# rpe – Ribulose-phosphate 3-epimerase in Pseudomonas putida

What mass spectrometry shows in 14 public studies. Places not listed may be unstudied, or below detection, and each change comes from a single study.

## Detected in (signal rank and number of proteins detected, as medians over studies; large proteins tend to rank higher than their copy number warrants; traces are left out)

- cultured cells  no. 590 of 2000 (14 studies, middle half 450 to 780)

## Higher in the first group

- engineered Pseudomonas putida KT2440 strain grown in M9 minimal medium | L-malate added to D-alanine vs D-alanine alone | 1.7× (n=3)
- cells of engineered Pseudomonas putida KT2440 strains | evolved strain LSM1 vs parental strain JE3692, both in glucose minimal medium | 1.9× (n=4)

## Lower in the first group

- Pseudomonas putida KT2440 engineered strain 2595 | 48 h vs 8 h in deepwell plates | 2.6× (n=3)
- Pseudomonas putida KT2440 cells | 50 uM PQQ vs DMSO, start-phase culture | 2× (n=4)